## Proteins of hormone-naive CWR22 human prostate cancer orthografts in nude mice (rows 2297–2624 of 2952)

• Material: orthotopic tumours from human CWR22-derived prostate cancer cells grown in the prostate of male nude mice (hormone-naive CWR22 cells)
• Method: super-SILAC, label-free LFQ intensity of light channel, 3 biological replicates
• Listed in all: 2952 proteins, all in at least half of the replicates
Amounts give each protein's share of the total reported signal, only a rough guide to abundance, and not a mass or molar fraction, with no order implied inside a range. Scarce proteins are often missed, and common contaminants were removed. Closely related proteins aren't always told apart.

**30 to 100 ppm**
ARMC6 (Armadillo repeat-containing protein 6); ATG4B (Cysteine protease ATG4B); AVEN (Cell death regulator Aven); B3GLCT (Beta-1,3-glucosyltransferase); BCAP29 (B-cell receptor-associated protein 29); CAMLG (Guided entry of tail-anchored proteins factor CAMLG); CCNY (Cyclin-Y); CIP2A (Protein CIP2A); CLINT1 (Clathrin interactor 1); CLMN (Calmin); CNOT3 (CCR4-NOT transcription complex subunit 3); COMMD10 (COMM domain-containing protein 10); COMMD2 (COMM domain-containing protein 2); COQ8B (Atypical kinase COQ8B, mitochondrial); CRK (Adapter molecule crk); CTBS (Di-N-acetylchitobiase); CTSZ (Cathepsin Z); CWC27 (Spliceosome-associated protein CWC27 homolog); DCAF16 (DDB1- and CUL4-associated factor 16).
DCTN4 (Dynactin subunit 4); DDX31 (ATP-dependent DNA helicase DDX31); DFFA (DNA fragmentation factor subunit alpha); ELOA (Elongin-A); EPB41 (Protein 4.1); EPDR1 (Mammalian ependymin-related protein 1); EPS8L1 (Epidermal growth factor receptor kinase substrate 8-like protein 1); EXOC2 (Exocyst complex component 2); FPGT (Fucose-1-phosphate guanylyltransferase); FUCA2 (Plasma alpha-L-fucosidase); GALNT7 (N-acetylgalactosaminyltransferase 7); GATAD2A (Transcriptional repressor p66-alpha); GNPDA2 (Glucosamine-6-phosphate deaminase 2); GOPC (Golgi-associated PDZ and coiled-coil motif-containing protein); GOSR2 (Golgi SNAP receptor complex member 2); HLCS (Biotin--protein ligase); HMGB3 (High mobility group protein B3); IGBP1 (Immunoglobulin-binding protein 1); IGFBP2 (Insulin-like growth factor-binding protein 2).
INF2 (Inverted formin-2); IRAK4 (Interleukin-1 receptor-associated kinase 4); ITGA1 (Integrin alpha-1); ITGA6 (Integrin alpha-6); KDM3B (Lysine-specific demethylase 3B); KIF4A (Chromosome-associated kinesin KIF4A); LMO7 (LIM domain only protein 7); MAN2B2 (Epididymis-specific alpha-mannosidase); MANBA (Beta-mannosidase); MORC2 (ATPase MORC2); MPG (DNA-3-methyladenine glycosylase); MRPS28 (Small ribosomal subunit protein bS1m); MTA1 (Metastasis-associated protein MTA1); MTERF3 (Transcription termination factor 3, mitochondrial); MTOR (Serine/threonine-protein kinase mTOR); MZT2B/MZT2A (Mitotic-spindle organizing protein 2B); NAALADL2 (Inactive N-acetylated-alpha-linked acidic dipeptidase-like protein 2); NADSYN1 (Glutamine-dependent NAD(+) synthetase); NCEH1 (Neutral cholesterol ester hydrolase 1).
NCOR2 (Nuclear receptor corepressor 2); NECTIN2 (Nectin-2); NPC2 (NPC intracellular cholesterol transporter 2); NPNT (Nephronectin); NPTN (Neuroplastin); NR2C2AP (Nuclear receptor 2C2-associated protein); PACSIN3 (Protein kinase C and casein kinase substrate in neurons protein 3); PAPOLA (Poly(A) polymerase alpha); PATL1 (Protein PAT1 homolog 1); PHC3 (Polyhomeotic-like protein 3); PNN (Pinin); POGLUT1 (Protein O-glucosyltransferase 1); PPP1R14B (Protein phosphatase 1 regulatory subunit 14B); PPP1R7 (Protein phosphatase 1 regulatory subunit 7); PRPF39 (Pre-mRNA-processing factor 39); PSMB5 (Proteasome subunit beta type-5); PSME4 (Proteasome activator complex subunit 4); PTK2 (Focal adhesion kinase 1); PTPA (Serine/threonine-protein phosphatase 2A activator).
RAD9A (Cell cycle checkpoint control protein RAD9A); RALGAPA1 (Ral GTPase-activating protein subunit alpha-1); RDH14 (Retinol dehydrogenase 14); REXO2 (Oligoribonuclease, mitochondrial); RNASEH2B (Ribonuclease H2 subunit B); RPS6KA5 (Ribosomal protein S6 kinase alpha-5); RRP15 (RRP15-like protein); RTN1 (Reticulon-1); SLC25A16 (Solute carrier family 25 member 16); SLC9A1 (Sodium/hydrogen exchanger 1); SNX2 (Sorting nexin-2); SPATS2L (SPATS2-like protein); SRBD1 (S1 RNA-binding domain-containing protein 1); SRRM1 (Serine/arginine repetitive matrix protein 1); STAU2 (Double-stranded RNA-binding protein Staufen homolog 2); STRN3 (Striatin-3); SUPT6H (Transcription elongation factor SPT6); TOM1 (Target of Myb1 membrane trafficking protein); TPX2 (Targeting protein for Xklp2).
TRIP4 (Activating signal cointegrator 1); TRMT10A (tRNA methyltransferase 10 homolog A); TTC4 (Tetratricopeptide repeat protein 4); UCKL1 (Uridine-cytidine kinase-like 1); USP30 (Ubiquitin carboxyl-terminal hydrolase 30); USP4 (Ubiquitin carboxyl-terminal hydrolase 4); WASHC4 (WASH complex subunit 4); WASL (Actin nucleation-promoting factor WASL); WDR37 (WD repeat-containing protein 37); YES1 (Tyrosine-protein kinase Yes); YIF1A (Protein YIF1A); YIPF1 (Protein YIPF1); YTHDF1 (YTH domain-containing family protein 1); ZC3H4 (Zinc finger CCCH domain-containing protein 4); ZFP62 (Zinc finger protein 62 homolog); ZNF331 (Zinc finger protein 331).

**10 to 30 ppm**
AACS (Acetoacetyl-CoA synthetase); ABCC1 (Multidrug resistance-associated protein 1); ABITRAM (Protein Abitram); ACSL5 (Long-chain-fatty-acid--CoA ligase 5); ACSS1 (Acetyl-coenzyme A synthetase 2-like, mitochondrial); ACYP1 (Acylphosphatase-1); ADD1 (Alpha-adducin); ANAPC7 (Anaphase-promoting complex subunit 7); ANKHD1 (Ankyrin repeat and KH domain-containing protein 1); ANKMY2 (Ankyrin repeat and MYND domain-containing protein 2); ANKRD13A (Ankyrin repeat domain-containing protein 13A); ANO6 (Anoctamin-6); AP1G2 (AP-1 complex subunit gamma-like 2); ARAF (Serine/threonine-protein kinase A-Raf); ARFIP1 (Arfaptin-1); ARIH2 (E3 ubiquitin-protein ligase ARIH2); ARL2 (ADP-ribosylation factor-like protein 2); ARRDC1 (Arrestin domain-containing protein 1); ASCC3 (Activating signal cointegrator 1 complex subunit 3); ATG16L1 (Autophagy-related protein 16-1); ATL1 (Atlastin-1); BABAM2 (BRISC and BRCA1-A complex member 2); BAZ1A (Bromodomain adjacent to zinc finger domain protein 1A); BOD1L1 (Biorientation of chromosomes in cell division protein 1-like 1); BSG (Basigin); BTN2A1 (Butyrophilin subfamily 2 member A1); C19orf53 (Leydig cell tumor 10 kDa protein homolog); C8orf33 (UPF0488 protein C8orf33); CASC3 (Protein CASC3).
CASZ1 (Zinc finger protein castor homolog 1); CBLL1 (E3 ubiquitin-protein ligase Hakai); CCDC134 (Coiled-coil domain-containing protein 134); CCDC43 (Coiled-coil domain-containing protein 43); CCDC47 (PAT complex subunit CCDC47); CDC42BPB (Serine/threonine-protein kinase MRCK beta); CDCP1 (CUB domain-containing protein 1); CELF1 (CUGBP Elav-like family member 1); CFDP1 (Craniofacial development protein 1); CHCHD5 (Coiled-coil-helix-coiled-coil-helix domain-containing protein 5); CHRAC1 (Chromatin accessibility complex protein 1); CLIC4 (Chloride intracellular channel protein 4); CLPX (ATP-dependent clpX-like chaperone, mitochondrial); CMC2 (COX assembly mitochondrial protein 2 homolog); CNNM4 (Metal transporter CNNM4); CNPY2 (Protein canopy homolog 2); COA4 (Cytochrome c oxidase assembly factor 4 homolog, mitochondrial); COIL (Coilin); COMMD1 (COMM domain-containing protein 1); COMMD8 (COMM domain-containing protein 8); COPS7A (COP9 signalosome complex subunit 7a); CTSH (Pro-cathepsin H); CUSTOS (Protein CUSTOS); DBN1 (Drebrin); DCAKD (Dephospho-CoA kinase domain-containing protein); DDX11/DDX11L8/DDX12P (ATP-dependent DNA helicase DDX11); DDX52 (Probable ATP-dependent RNA helicase DDX52); DMAC1 (Distal membrane-arm assembly complex protein 1); DMAC2 (Distal membrane-arm assembly complex protein 2).
DOCK7 (Dedicator of cytokinesis protein 7); DTX3L (E3 ubiquitin-protein ligase DTX3L); EHMT2 (Histone-lysine N-methyltransferase EHMT2); EIF2AK4 (eIF-2-alpha kinase GCN2); EIF2B1 (Translation initiation factor eIF2B subunit alpha); EMC10 (ER membrane protein complex subunit 10); EML4 (Echinoderm microtubule-associated protein-like 4); ENOSF1 (Mitochondrial enolase superfamily member 1); EPS8 (Epidermal growth factor receptor kinase substrate 8); ERI3 (ERI1 exoribonuclease 3); EXOC1 (Exocyst complex component 1); EXOC5 (Exocyst complex component 5); EXOG (Nuclease EXOG, mitochondrial); FAM114A1 (Protein NOXP20); FAM234A (Protein FAM234A); FAM3A (Protein FAM3A); FAM98C (Protein FAM98C); FASTKD1 (FAST kinase domain-containing protein 1, mitochondrial); FDX2 (Ferredoxin-2, mitochondrial); FGD4 (FYVE, RhoGEF and PH domain-containing protein 4); FNBP4 (Formin-binding protein 4); GCC1 (GRIP and coiled-coil domain-containing protein 1); GGA2 (ADP-ribosylation factor-binding protein GGA2); GINS3 (DNA replication complex GINS protein PSF3); GLMN (Glomulin); GM2A (Ganglioside GM2 activator); GON7 (EKC/KEOPS complex subunit GON7); GPN3 (GPN-loop GTPase 3); GRHL2 (Grainyhead-like protein 2 homolog).
GRN (Progranulin); GSTA1/GSTA2/GSTA3 (Glutathione S-transferase A1); HAUS8 (HAUS augmin-like complex subunit 8); HDDC3 (Guanosine-3',5'-bis(diphosphate) 3'-pyrophosphohydrolase MESH1); HEMK2 (Methyltransferase HEMK2); HMCES (Abasic site processing protein HMCES); HNMT (Histamine N-methyltransferase); HNRNPU (Heterogeneous nuclear ribonucleoprotein U); HS2ST1 (Heparan sulfate 2-O-sulfotransferase 1); HTT (Huntingtin); IFT74 (Intraflagellar transport protein 74 homolog); IFT81 (Intraflagellar transport protein 81 homolog); IMPACT (Protein IMPACT); INTS3 (Integrator complex subunit 3); IST1 (IST1 homolog); ITGA5 (Integrin alpha-5); ITGB5 (Integrin beta-5); ITPK1 (Inositol-tetrakisphosphate 1-kinase); KIAA0319L (Dyslexia-associated protein KIAA0319-like protein); KIF13B (Kinesin-like protein KIF13B); KIFC1 (Kinesin-like protein KIFC1); LAMA5 (Laminin subunit alpha-5); LAMB1 (Laminin subunit beta-1); LAMTOR5 (Ragulator complex protein LAMTOR5); LTA4H (Leukotriene A-4 hydrolase); LZIC (Protein LZIC); MACROH2A2 (Core histone macro-H2A.2); MAD1L1 (Mitotic spindle assembly checkpoint protein MAD1); MED24 (Mediator of RNA polymerase II transcription subunit 24).
MED4 (Mediator of RNA polymerase II transcription subunit 4); MFSD10 (Major facilitator superfamily domain-containing protein 10); MGMT (Methylated-DNA--protein-cysteine methyltransferase); MINPP1 (Multiple inositol polyphosphate phosphatase 1); MRPL52 (Large ribosomal subunit protein mL52); MSH2 (DNA mismatch repair protein Msh2); MTARC2 (Mitochondrial amidoxime reducing component 2); MTCL2 (Microtubule cross-linking factor 2); MTMR12 (Myotubularin-related protein 12); NAGA (Alpha-N-acetylgalactosaminidase); NCAPG2 (Condensin-2 complex subunit G2); NCKIPSD (NCK-interacting protein with SH3 domain); NDUFAF5 (Arginine-hydroxylase NDUFAF5, mitochondrial); NDUFAF7 (Protein arginine methyltransferase NDUFAF7, mitochondrial); NEMF (Ribosome quality control complex subunit NEMF); NFKB1 (Nuclear factor NF-kappa-B p105 subunit); NFU1 (NFU1 iron-sulfur cluster scaffold homolog, mitochondrial); NME7 (Nucleoside diphosphate kinase homolog 7); NOP16 (Nucleolar protein 16); NPC1 (NPC intracellular cholesterol transporter 1); NTMT1 (N-terminal Xaa-Pro-Lys N-methyltransferase 1); NUB1 (NEDD8 ultimate buster 1); NUDCD3 (NudC domain-containing protein 3); NUDT8 (Mitochondrial coenzyme A diphosphatase NUDT8); OPA1 (Dynamin-like GTPase OPA1, mitochondrial); OSBPL2 (Oxysterol-binding protein-related protein 2); PBDC1 (Protein PBDC1); PDCD2L (Programmed cell death protein 2-like); PDPR (Pyruvate dehydrogenase phosphatase regulatory subunit, mitochondrial).
PHF1 (PHD finger protein 1); PNPLA2 (Patatin-like phospholipase domain-containing protein 2); PNPLA6 (Patatin-like phospholipase domain-containing protein 6); PNPLA8 (Calcium-independent phospholipase A2-gamma); POLA1 (DNA polymerase alpha catalytic subunit); PPM1E (Protein phosphatase 1E); PPP1R21 (Protein phosphatase 1 regulatory subunit 21); PPP1R9A (Neurabin-1); PPP2R1B (Serine/threonine-protein phosphatase 2A 65 kDa regulatory subunit A beta isoform); PPP2R5C (Serine/threonine-protein phosphatase 2A 56 kDa regulatory subunit gamma isoform); PPP4R1 (Serine/threonine-protein phosphatase 4 regulatory subunit 1); PRCC (Proline-rich protein PRCC); PRKACA (cAMP-dependent protein kinase catalytic subunit alpha); PRMT6 (Protein arginine N-methyltransferase 6); PRPSAP2 (Phosphoribosyl pyrophosphate synthase-associated protein 2); PTCD1 (Pentatricopeptide repeat-containing protein 1, mitochondrial); RAB20 (Ras-related protein Rab-20); RAB8A (Ras-related protein Rab-8A); RABEP1 (Rab GTPase-binding effector protein 1); RAD23A (UV excision repair protein RAD23 homolog A); RALGAPA2 (Ral GTPase-activating protein subunit alpha-2); RBMXL1 (RNA binding motif protein, X-linked-like-1); REEP6 (Receptor expression-enhancing protein 6); REPS1 (RalBP1-associated Eps domain-containing protein 1); REXO4 (RNA exonuclease 4); RIDA (2-iminobutanoate/2-iminopropanoate deaminase); RNASEH2A (Ribonuclease H2 subunit A); RNF20 (E3 ubiquitin-protein ligase BRE1A); RNF213 (E3 ubiquitin-protein ligase RNF213).
RPS6KB2 (Ribosomal protein S6 kinase beta-2); RRM2B (Ribonucleoside-diphosphate reductase subunit M2 B); RSF1 (Remodeling and spacing factor 1); SDC1 (Syndecan-1); SLC1A4 (Neutral amino acid transporter A); SLC39A10 (Zinc transporter ZIP10); SLX9 (Ribosome biogenesis protein SLX9 homolog); SPAG5 (Sperm-associated antigen 5); SPOUT1 (28S rRNA (uridine-N(3))-methyltransferase); SUPT7L (STAGA complex 65 subunit gamma); SUZ12 (Polycomb protein SUZ12); TAMM41 (Phosphatidate cytidylyltransferase, mitochondrial); TBC1D23 (TBC1 domain family member 23); TBC1D9B (TBC1 domain family member 9B); TCF25 (Ribosome quality control complex subunit TCF25); TFIP11 (Tuftelin-interacting protein 11); TMEM68 (DGAT1/2-independent enzyme synthesizing storage lipids); TMF1 (TATA element modulatory factor); TMX4 (Thioredoxin-related transmembrane protein 4); TOX4 (TOX high mobility group box family member 4); TRADD (Tumor necrosis factor receptor type 1-associated DEATH domain protein); TRIM25 (E3 ubiquitin/ISG15 ligase TRIM25); TSPYL1 (Testis-specific Y-encoded-like protein 1); TSR2 (Pre-rRNA-processing protein TSR2 homolog); TSSC4 (U5 small nuclear ribonucleoprotein TSSC4); TTC27 (Tetratricopeptide repeat protein 27); TXLNA (Alpha-taxilin); TXNDC9 (Thioredoxin domain-containing protein 9); USP48 (Ubiquitin carboxyl-terminal hydrolase 48).
VEZT (Vezatin); VGLL4 (Transcription cofactor vestigial-like protein 4); VIPAS39 (Spermatogenesis-defective protein 39 homolog); VMA12 (Vacuolar ATPase assembly protein VMA12); VPS37C (Vacuolar protein sorting-associated protein 37C); VRK3 (Serine/threonine-protein kinase VRK3); WASH3P/WASH2P/WASHC1 (Putative WAS protein family homolog 3); WBP2 (WW domain-binding protein 2); WIPI2 (WD repeat domain phosphoinositide-interacting protein 2); ZFAND1 (AN1-type zinc finger protein 1); ZNF346 (Zinc finger protein 346); ZNF787 (Zinc finger protein 787); ZNHIT2 (Zinc finger HIT domain-containing protein 2); ZNRD2 (Protein ZNRD2).